== Small-molecule profile of brainstem from sedentary adult male C57BL/6J mice ==

For this dataset, brainstem was dissected from 20-week-old male C57BL/6J mice that spent six weeks with a locked running wheel, the sedentary arm of an exercise study. Brains were rinsed in cold saline to reduce blood before the region was isolated. Tissue extracts were deproteinized and analysed by gas chromatography-mass spectrometry.

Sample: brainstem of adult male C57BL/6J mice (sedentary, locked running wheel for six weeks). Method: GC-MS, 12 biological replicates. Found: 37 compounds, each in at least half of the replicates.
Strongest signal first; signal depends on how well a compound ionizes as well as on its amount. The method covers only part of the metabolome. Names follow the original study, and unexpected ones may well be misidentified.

Lactic acid; Glycerol; N-Acetylaspartic acid; Cholesterol; Stearic acid; Palmitic acid; Oleic acid; Aspartic acid; N-Acetylglutamic acid; Malic acid; Pyroglutamic acid; Glutamic acid; Citric acid; GABA; Glycine; DHA; Hypoxanthine; Tyrosine; Serine; Adrenic acid; 2-Hydroxyglutaric acid; Phenylalanine; Behenic acid; Glutamine.
Myristic acid; Uric acid; Xanthine; Nicotinamide; Uracil; Asparagine; Creatinine; Alanine; Glycolic acid; Leucine; Isoleucine; Succinic acid; Tryptophan.

N-acetylaspartic acid, a neuron-specific metabolite, ranks high alongside glutamate, aspartate and the inhibitory transmitter GABA, as expected for nervous tissue. Cholesterol, abundant in myelin, is also prominent. Glycerol and free fatty acids are near the top and may partly reflect lipid breakdown during handling.